Drosophila melanogaster Dmel\CG10814 – LP01339p

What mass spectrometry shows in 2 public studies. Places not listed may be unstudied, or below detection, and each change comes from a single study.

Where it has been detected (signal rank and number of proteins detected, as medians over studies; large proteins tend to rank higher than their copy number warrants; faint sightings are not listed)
- larva [#3000 of 5000 (1 study)]
- prepupa [#4600 of 6900 (1 study)]

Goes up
- fat body of third instar Drosophila melanogaster larvae | POLγ exonuclease-deficient mtDNA mutator vs tamas wild-type control | 3× (n=4)
- Drosophila melanogaster prepupae | Lsp2 knockdown vs control | 10× (n=6)